Title: Nucleosome assembly protein 1-like 1 (I79_014020) in Cricetulus griseus

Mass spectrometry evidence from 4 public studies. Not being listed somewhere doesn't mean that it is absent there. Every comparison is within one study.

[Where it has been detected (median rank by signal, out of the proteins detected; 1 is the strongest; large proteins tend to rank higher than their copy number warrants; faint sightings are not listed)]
- CHO-K1 cells [rank 360 of 4400 (3 studies, 130 to 390)]
- CHO-K1GS cells [rank 1000 of 4700 (1 study)]

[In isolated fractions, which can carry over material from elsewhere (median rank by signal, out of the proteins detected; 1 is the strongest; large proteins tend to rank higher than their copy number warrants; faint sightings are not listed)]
- CHO cells, subcellular fractions pooled [rank 250 of 4600 (1 study)]